**Saccharomyces cerevisiae Uncharacterized protein YLR177W (YLR177W)**

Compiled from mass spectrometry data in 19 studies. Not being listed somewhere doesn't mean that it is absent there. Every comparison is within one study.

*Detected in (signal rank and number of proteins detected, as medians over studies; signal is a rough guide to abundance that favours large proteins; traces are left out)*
- cultured cells; #2200 of 4000 (8 studies, middle half 1800 to 2700)

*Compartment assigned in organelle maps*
- cytosol; yeast cells

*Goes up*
- wild-type Saccharomyces cerevisiae cells grown in SCD medium; tunicamycin (4 h) vs untreated: quantified only in WT tunicamycin 4 h (n=4)
- wild-type Saccharomyces cerevisiae cells grown in SCD medium; tunicamycin (4 h) vs untreated, in rpn4 deletion cells: quantified only in rpn4 tunicamycin 4 h (n=4)
- Saccharomyces cerevisiae chemostat cultures at dilution rate 0.2 per hour; nitrogen limitation (C/N 30) vs carbon limitation: 1.4x (n=2)
- Saccharomyces cerevisiae chemostat cultures at dilution rate 0.2 per hour; nitrogen limitation (C/N 50) vs carbon limitation: 1.4x (n=2)
- Saccharomyces cerevisiae cells; 42 °C for 60 min vs 25 °C, wild type: 2.5x (n=3)
- Saccharomyces cerevisiae cells; 37 °C for 60 min vs 25 °C, wild type: quantified only in WT pellet 37C (n=3)
- Saccharomyces cerevisiae BY4741 cells; 2 h glycerol at 37°C vs glucose, wild type: 6.1x (n=4)
- Saccharomyces cerevisiae cells; ethanol vs glucose as carbon source, wild type: quantified only in WT ethanol (n=4)
- haploid Saccharomyces cerevisiae cells grown in SCD medium; prior heat shock vs no heat shock, 1 h glucose starvation: 2.7x (n=4)
- haploid Saccharomyces cerevisiae cells grown in SCD medium; prior heat shock vs no heat shock, 20 h glucose starvation: 2.8x (n=4)
- haploid Saccharomyces cerevisiae cells grown in SCD medium; prior heat shock vs no heat shock, 1 h glucose starvation with antimycin A: 1.9x (n=4)

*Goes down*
- Saccharomyces cerevisiae cells grown in synthetic complete glucose medium; ups1Δ vs wild type: 7.1x (n=4)
- Saccharomyces cerevisiae cells; Hsf1 depletion with Msn2/Msn4 deletion vs wild type, at 37 °C for 60 min: quantified only in WT pellet 37C (n=3)
- Saccharomyces cerevisiae cells; Hsf1 depletion with Msn2/Msn4 deletion vs wild type, at 42 °C for 60 min: quantified only in WT pellet 42C (n=3)
- Saccharomyces cerevisiae anchor-away strain cells; Hsf1 depletion with Msn2/Msn4 deletion vs control strain, at 42 °C for 30 min: 1.9x (n=3)
- Saccharomyces cerevisiae BY4741 rrp6 deletion cells vs Saccharomyces cerevisiae BY4741 wild-type cells; rrp6 deletion vs wild type, both naive: 1.6x (n=4)
- whole cells of Saccharomyces cerevisiae strain BY4741; oleate vs glucose as carbon source: 1.8x (n=4)

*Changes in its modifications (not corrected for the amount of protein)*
- S11 phosphorylation (Q06251): Saccharomyces cerevisiae cells grown in synthetic dextrose complete medium; rapamycin for 1 h vs untreated, in npr1 deletion cells: 3x higher (n=3)
- S31 phosphorylation (Q06251): Saccharomyces cerevisiae cells grown in synthetic dextrose complete medium; rapamycin for 1 h vs untreated, in npr1 deletion cells: 3.4x higher (n=3)
- S31 phosphorylation (Q06251): Saccharomyces cerevisiae cells grown in SD medium; PKA inhibitor vs untreated, in exponential growth: 3.6x higher (n=3)
- S31 phosphorylation (Q06251): Saccharomyces cerevisiae cells grown in SD medium; 8 days of starvation vs exponential growth, both untreated: 4.4x higher (n=3)
- S31 phosphorylation (Q06251): Saccharomyces cerevisiae cells grown in SD medium; heat shock vs exponential growth, both untreated: 4.2x lower (n=3)
- S31 phosphorylation (Q06251): Saccharomyces cerevisiae BY4741 cells; starvation vs exponential growth: 36x higher (n=2)
- S34 phosphorylation (Q06251): Saccharomyces cerevisiae cells grown in synthetic dextrose complete medium; rim15 deletion vs wild type, both treated with rapamycin for 1 h: 2.9x lower (n=3)
- S34 phosphorylation (Q06251): Saccharomyces cerevisiae cells grown in synthetic dextrose complete medium; rapamycin for 1 h vs untreated, in npr1 deletion cells: 1.9x higher (n=3)
- S34 phosphorylation (Q06251): Saccharomyces cerevisiae cells grown in SD medium; PKA inhibitor vs untreated, in exponential growth: 3.6x higher (n=3)
- S34 phosphorylation (Q06251): Saccharomyces cerevisiae cells grown in SD medium; 8 days of starvation vs exponential growth, both untreated: 5.1x higher (n=3)
- S34 phosphorylation (Q06251): Saccharomyces cerevisiae cells grown in SD medium; heat shock vs exponential growth, both untreated: 4.2x lower (n=3)
- S34 phosphorylation (Q06251): Saccharomyces cerevisiae wild-type cells grown in synthetic dextrose complete medium; nitrogen starvation vs exponential growth, wild type: 12x lower (n=6)
- S34 phosphorylation (Q06251): Saccharomyces cerevisiae BY4741 cells; starvation vs exponential growth: 32x higher (n=2)
- S84 phosphorylation (Q06251): Saccharomyces cerevisiae cells grown in SD medium; 8 days of starvation vs exponential growth, both untreated: quantified only in day 8 untreated (n=3)
- S84 phosphorylation (Q06251): Saccharomyces cerevisiae BY4741 cells; starvation vs exponential growth: 3.2x higher (n=2)
- T235 phosphorylation (Q06251): Saccharomyces cerevisiae cells grown in synthetic dextrose complete medium; rapamycin for 1 h vs untreated, in npr1 deletion cells: 1.9x higher (n=3)
- T235 phosphorylation (Q06251): Saccharomyces cerevisiae wild-type cells grown in synthetic dextrose complete medium; nitrogen starvation vs exponential growth, wild type: 1.6x higher (n=6)
- T235 phosphorylation (Q06251): Saccharomyces cerevisiae BY4741 cells; starvation vs exponential growth: 3.6x higher (n=2)